**Rassf7 – Ras association domain-containing protein 7 in Mus musculus**

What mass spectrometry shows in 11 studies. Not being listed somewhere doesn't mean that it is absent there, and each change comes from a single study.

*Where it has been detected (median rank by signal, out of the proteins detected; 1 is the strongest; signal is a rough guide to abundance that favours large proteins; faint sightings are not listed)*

- Hepa 1-6 cells	#1700 of 4500 (1 study)
- somites	#3400 of 7500 (1 study)
- anterior presomitic mesoderm	#4500 of 7500 (1 study)
- lung	#6500 of 9700 (1 study)

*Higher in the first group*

- CD3/CD28 stimulation for 48 h vs not stimulated, Foxk1 knockout [CD8+ T cells from wild-type mice]: quantified only in KO 48 h (n=4)
- 72 h of epiblast-like cell induction vs untreated [mouse embryonic stem cells (E14TG2a) differentiated towards epiblast-like cells]: 2.3-fold (n=4)

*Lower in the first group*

- Myc knockout vs control [splenic follicular B cells from mice, sorted and activated in culture with anti-IgM and IL-4 for 24 h]: 16-fold (n=3)
- wild-type C. rodentium-attached cells (6 dpi) vs uninfected [EpCAM+ colonic epithelial cells sorted from distal colon of C57BL/6 mice]: 1.4-fold (n=3)
- CRM12 C. rodentium-attached cells (6 dpi) vs uninfected [EpCAM+ colonic epithelial cells sorted from distal colon of C57BL/6 mice]: 1.4-fold (n=3)
- low arginine vs normal arginine medium, both with GCN2iB [mouse MBEC4 brain microvascular endothelial cells]: 1.7-fold (n=3)
- 24 h 2D culture of primary hepatocytes vs whole liver [primary hepatocytes isolated from liver of adult male C57BL/6NTac mice and 2D-cultured vs liver of adult male C57BL/6NTac mice]: 2.3-fold (n=8)

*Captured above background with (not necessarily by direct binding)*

- microcystin-LR beads vs empty beads, double knockout cells [microcystin-LR bead pull-downs from mouse embryonic fibroblasts]: 5.9-fold (n=3)

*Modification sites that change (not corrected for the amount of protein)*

- S97 phosphorylation (Q9DD19): 4OHT induction of cRAF-ErT2 (2 h) vs non-induced, both with DMSO [Erk1-knockout, Erk2-null mouse embryonic stem cells expressing analogue-sensitive Erk2 Q103A and inducible cRAF-ErT2]: 1.4-fold lower (n=3)